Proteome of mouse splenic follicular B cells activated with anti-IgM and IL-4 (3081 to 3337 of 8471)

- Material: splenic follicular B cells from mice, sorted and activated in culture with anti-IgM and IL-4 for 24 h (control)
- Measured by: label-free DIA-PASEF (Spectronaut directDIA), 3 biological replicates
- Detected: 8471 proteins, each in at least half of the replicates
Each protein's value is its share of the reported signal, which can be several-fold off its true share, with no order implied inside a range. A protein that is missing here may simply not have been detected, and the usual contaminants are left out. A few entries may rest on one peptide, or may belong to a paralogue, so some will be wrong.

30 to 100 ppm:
symbol,protein
Aaas,Aladin
Abhd17b,Alpha/beta hydrolase domain-containing protein 17B
Abt1,Activator of basal transcription 1
Acot7,Cytosolic acyl coenzyme A thioester hydrolase
Acsf3,"Malonate--CoA ligase ACSF3, mitochondrial"
Actr1b,Beta-centractin
Adi1,Acireductone dioxygenase
Adprs,ADP-ribosylhydrolase ARH3
Aftph,Aftiphilin
Akap12,A-kinase anchor protein 12
Akap8l,A-kinase anchor protein 8-like
Akap9,A-kinase anchor protein 9
Aldh4a1,"Delta-1-pyrroline-5-carboxylate dehydrogenase, mitochondrial"
Amdhd2,N-acetylglucosamine-6-phosphate deacetylase
Anapc2,Anaphase-promoting complex subunit 2
Anapc7,Anaphase-promoting complex subunit 7
Ap1s3,AP-1 complex subunit sigma-3
Arhgap9,ArhGAP9
Asah1,Acid ceramidase
Atad2,ATPase family AAA domain-containing protein 2
Aup1,Lipid droplet-regulating VLDL assembly factor AUP1
Bckdha,"2-oxoisovalerate dehydrogenase subunit alpha, mitochondrial"
Brap,BRCA1-associated protein
Brd8,Bromodomain-containing protein 8
Capn2,Calpain-2 catalytic subunit
Carnmt1,Carnosine N-methyltransferase
Casp2,Caspase-2
Ccz1,Vacuolar fusion protein CCZ1 homolog
Cd69,Early activation antigen CD69
Cdk5,Cyclin-dependent kinase 5
Cdk7,Cyclin-dependent kinase 7
Cds2,Phosphatidate cytidylyltransferase 2
Cep170,Centrosomal protein of 170 kDa
Cetn2,Centrin-2
Chd2,Chromodomain-helicase-DNA-binding protein 2
Chkb,Choline/ethanolamine kinase
Chuk,Inhibitor of nuclear factor kappa-B kinase subunit alpha
Ciao3,Cytosolic iron-sulfur assembly component 3
Cirbp,Cold-inducible RNA-binding protein
Cisd1,CDGSH iron-sulfur domain-containing protein 1
Clns1a,Methylosome subunit pICln
Cmas,N-acylneuraminate cytidylyltransferase
Colgalt1,Procollagen galactosyltransferase 1
Commd10,COMM domain-containing protein 10
Commd9,COMM domain-containing protein 9
Creb1,Cyclic AMP-responsive element-binding protein 1
Crocc,Rootletin
Cstf2t,Cleavage stimulation factor subunit 2 tau variant
Ctsb,Cathepsin B
Cul4a,Cullin-4A
Dapp1,Dual adapter for phosphotyrosine and 3-phosphotyrosine and 3-phosphoinositide
Dennd10,DENN domain-containing protein 10
Dennd4a,E9Q8DENN/MADD domain containing 4A
Denr,Density-regulated protein
Derpc,Decreased expression in renal and prostate cancer protein
Dgkz,Diacylglycerol kinase zeta
Dhcr7,7-dehydrocholesterol reductase
Dhfr,Dihydrofolate reductase
Dhx40,Probable ATP-dependent RNA helicase DHX40
Dmap1,DNA methyltransferase 1-associated protein 1
Dnttip1,Deoxynucleotidyltransferase terminal-interacting protein 1
Dok1,Docking protein 1
Dop1b,Protein DOP1B
Dut,Deoxyuridine 5'-triphosphate nucleotidohydrolase
Dync1li2,Cytoplasmic dynein 1 light intermediate chain 2
Edf1,Endothelial differentiation-related factor 1
Eif2ak4,eIF-2-alpha kinase GCN2
Eif4enif1,Eukaryotic translation initiation factor 4E transporter
Eipr1,EARP and GARP complex-interacting protein 1
Elmo2,Engulfment and cell motility protein 2
Eloa,Elongin-A
Emc8,ER membrane protein complex subunit 8
Ep300,Histone acetyltransferase p300
Ercc1,DNA excision repair protein ERCC-1
Ergic1,Endoplasmic reticulum-Golgi intermediate compartment protein 1
Esf1,ESF1 homolog
Exoc1,Exocyst complex component 1
Exoc6,Exocyst complex component 6
Exoc7,Exocyst complex component 7
Exosc4,Exosome complex component RRP41
Fam76b,Protein FAM76B
Fbxl8,F-box/LRR-repeat protein 8
Fcho1,F-BAR domain only protein 1
Fhod1,FH1/FH2 domain-containing protein 1
Fig4,Polyphosphoinositide phosphatase
Fmr1,Fragile X messenger ribonucleoprotein 1
Fubp3,A2Far upstream element (FUSE) binding protein 3
Galnt2,Polypeptide N-acetylgalactosaminyltransferase 2
Gcc2,GRIP and coiled-coil domain-containing protein 2
Gimap5,GTPase IMAP family member 5
Gmds,"GDP-mannose 4,6 dehydratase"
Golga4,Golgin subfamily A member 4
Gsk3b,Glycogen synthase kinase-3 beta
Gtf2e1,General transcription factor IIE subunit 1
Gtf2h4,General transcription factor IIH subunit 4
Gys1,"Glycogen [starch] synthase, muscle"
Hccs,Holocytochrome c-type synthase
Hck,Tyrosine-protein kinase HCK
Hdac10,Polyamine deacetylase HDAC10
Hdhd2,Haloacid dehalogenase-like hydrolase domain-containing protein 2
Herc1,E9HECT and RLD domain containing E3 ubiquitin protein ligase family member 1
Hgh1,Protein HGH1 homolog
Hook3,Protein Hook homolog 3
Hsd17b8,(3R)-3-hydroxyacyl-CoA dehydrogenase
Ikbkg,NF-kappa-B essential modulator
Il4r,Interleukin-4 receptor subunit alpha
Imp3,U3 small nucleolar ribonucleoprotein protein IMP3
Inf2,Inverted formin-2
Inpp5b,"Type II inositol 1,4,5-trisphosphate 5-phosphatase"
Ipo8,Importin-8
Irak4,Interleukin-1 receptor-associated kinase 4
Irf2,Interferon regulatory factor 2
Irf2bp2,Interferon regulatory factor 2-binding protein 2
Isg15,Ubiquitin-like protein ISG15
Kat6a,Histone acetyltransferase KAT6A
Kmt2b,Histone-lysine N-methyltransferase 2B
Larp4,La-related protein 4
Larp4b,La-related protein 4B
Leng8,Leukocyte receptor cluster member 8 homolog
Lonp2,"Lon protease homolog 2, peroxisomal"
Lpgat1,Acyl-CoA:lysophosphatidylglycerol acyltransferase 1
Lpp,Lipoma-preferred partner homolog
Lrrk1,Leucine-rich repeat serine/threonine-protein kinase 1
Ly75,Lymphocyte antigen 75
Man2b2,Epididymis-specific alpha-mannosidase
Map2k2,Dual specificity mitogen-activated protein kinase kinase 2
Map4k2,Mitogen-activated protein kinase kinase kinase kinase 2
Marcks,Myristoylated alanine-rich C-kinase substrate
Marf1,Meiosis regulator and mRNA stability factor 1
Mbd1,Methyl-CpG-binding domain protein 1
Mcm3ap,Germinal-center associated nuclear protein
Med17,Mediator of RNA polymerase II transcription subunit 17
Med24,Mediator of RNA polymerase II transcription subunit 24
Mef2a,Myocyte-specific enhancer factor 2A
Mga,MAX gene-associated protein
Mia3,Transport and Golgi organization protein 1 homolog
Mix23,Protein MIX23
Mlh1,DNA mismatch repair protein Mlh1
Mospd2,Motile sperm domain-containing protein 2
Mpi,Mannose-6-phosphate isomerase
Mpst,3-mercaptopyruvate sulfurtransferase
Mrpl16,Large ribosomal subunit protein uL16m
Mrpl3,Large ribosomal subunit protein uL3m
Mrpl9,Large ribosomal subunit protein bL9m
Mrps28,Small ribosomal subunit protein bS1m
Mrps30,Large ribosomal subunit protein mL65
Mrps5,Small ribosomal subunit protein uS5m
Mrrf,"Ribosome-recycling factor, mitochondrial"
Mta1,Metastasis-associated protein MTA1
Mthfd2,"Bifunctional methylenetetrahydrofolate dehydrogenase/cyclohydrolase, mitochondrial"
Mtmr6,"Phosphatidylinositol-3,5-bisphosphate 3-phosphatase MTMR6"
Myd88,Myeloid differentiation primary response protein MyD88
N4bp2,F8NEDD4 binding protein 2
Ncln,BOS complex subunit NCLN
Neil1,Endonuclease 8-like 1
Nol9,Polynucleotide 5'-hydroxyl-kinase NOL9
Oard1,ADP-ribose glycohydrolase OARD1
Ogfr,Opioid growth factor receptor
Osbpl7,A2Oxysterol-binding protein
Otud4,OTU domain-containing protein 4
Paip1,Polyadenylate-binding protein-interacting protein 1
Pals2,Protein PALS2
Pde2a,"cGMP-dependent 3',5'-cyclic phosphodiesterase"
Pdp1,"[Pyruvate dehydrogenase [acetyl-transferring]]-phosphatase 1, mitochondrial"
Phf3,B2PHD finger protein 3
Pih1d1,PIH1 domain-containing protein 1
Pik3c2b,E9Phosphatidylinositol-4-phosphate 3-kinase catalytic subunit type 2 beta
Pip4k2b,Phosphatidylinositol 5-phosphate 4-kinase type-2 beta
Pld3,5'-3' exonuclease PLD3
Plekhf2,Pleckstrin homology domain-containing family F member 2
Pmvk,Phosphomevalonate kinase
Pofut1,GDP-fucose protein O-fucosyltransferase 1
Pola2,DNA polymerase alpha subunit B
Polr1e,DNA-directed RNA polymerase I subunit RPA49
Polr2h,"DNA-directed RNA polymerases I, II, and III subunit RPABC3"
Pom121,Nuclear envelope pore membrane protein POM 121
Pomp,Proteasome maturation protein
Ppip5k1,Inositol hexakisphosphate and diphosphoinositol-pentakisphosphate kinase 1
Ppm1f,Protein phosphatase 1F
Ppox,Protoporphyrinogen oxidase
Prune1,Exopolyphosphatase PRUNE1
Psmg2,Proteasome assembly chaperone 2
Psmg4,Proteasome assembly chaperone 4
Ptrhd1,Putative peptidyl-tRNA hydrolase PTRHD1
Purb,Transcriptional regulator protein Pur-beta
Rab9a,Ras-related protein Rab-9A
Rabep1,Rab GTPase-binding effector protein 1
Rabgap1l,Rab GTPase-activating protein 1-like
Rabl6,Rab-like protein 6
Rasal1,RasGAP-activating-like protein 1
Rbbp9,Serine hydrolase RBBP9
Rbm12b2,RNA-binding protein 12B-B
Rbm33,RNA-binding protein 33
Relb,Transcription factor RelB
Rictor,Rapamycin-insensitive companion of mTOR
Rilpl2,RILP-like protein 2
Riok3,Serine/threonine-protein kinase RIO3
Ripk1,Receptor-interacting serine/threonine-protein kinase 1
Rnaseh2a,Ribonuclease H2 subunit A
Rpap1,RNA polymerase II-associated protein 1
Rps29,Small ribosomal subunit protein uS14
Rrp15,RRP15-like protein
Sacs,Sacsin
Sbno2,Protein strawberry notch homolog 2
Scrn2,Secernin-2
Sdhaf2,"Succinate dehydrogenase assembly factor 2, mitochondrial"
Sfswap,"Splicing factor, suppressor of white-apricot homolog"
Sh2d3c,SH2 domain-containing protein 3C
Slc12a6,Solute carrier family 12 member 6
Slc25a19,Mitochondrial thiamine pyrophosphate carrier
Slc27a4,Long-chain fatty acid transport protein 4
Smc4,Structural maintenance of chromosomes protein 4
Smg6,Telomerase-binding protein EST1A
Smg8,Nonsense-mediated mRNA decay factor SMG8
Snx30,Sorting nexin-30
Spast,Spastin
Sqle,Squalene monooxygenase
Sra1,Steroid receptor RNA activator 1
Steep1,STING ER exit protein
Suds3,Sin3 histone deacetylase corepressor complex component SDS3
Synj1,Synaptojanin-1
Syvn1,E3 ubiquitin-protein ligase synoviolin
Taf1,Transcription initiation factor TFIID subunit 1
Taf8,Transcription initiation factor TFIID subunit 8
Tbc1d17,TBC1 domain family member 17
Tcirg1,Q91V-type proton ATPase subunit a
Tent4b,Terminal nucleotidyltransferase 4B
Tgtp2/Tgtp1,T-cell-specific guanine nucleotide triphosphate-binding protein 2
Tollip,Toll-interacting protein
Tp53rkb,EKC/KEOPS complex subunit Tp53rkb
Tprkb,EKC/KEOPS complex subunit Tprkb
Trappc1,Trafficking protein particle complex subunit 1
Trappc6b,Trafficking protein particle complex subunit 6B
Trip11,E9Thyroid hormone receptor interactor 11
Trmt1,tRNA (guanine(26)-N(2))-dimethyltransferase
Trmt10c,tRNA methyltransferase 10 homolog C
Tubgcp3,Gamma-tubulin complex component 3
Uba5,Ubiquitin-like modifier-activating enzyme 5
Ubap2,Ubiquitin-associated protein 2
Ubr3,E3 ubiquitin-protein ligase UBR3
Ubr7,Putative E3 ubiquitin-protein ligase UBR7
Ufsp2,Ufm1-specific protease 2
Uhrf1,E3 ubiquitin-protein ligase UHRF1
Uprt,Uracil phosphoribosyltransferase homolog
Use1,Vesicle transport protein USE1
Vamp7,Vesicle-associated membrane protein 7
Vps45,Vacuolar protein sorting-associated protein 45
Vps52,Vacuolar protein sorting-associated protein 52 homolog
Vti1b,Vesicle transport through interaction with t-SNAREs homolog 1B
Wdr4,tRNA (guanine-N(7)-)-methyltransferase non-catalytic subunit WDR4
Wrnip1,ATPase WRNIP1
Ythdc1,YTH domain-containing protein 1
Zc3hc1,Zinc finger C3HC-type protein 1
Zmym2,Zinc finger MYM-type protein 2
Zmym4,Zinc finger MYM-type protein 4
Znf148,Zinc finger protein 148
Znf740,Zinc finger protein 740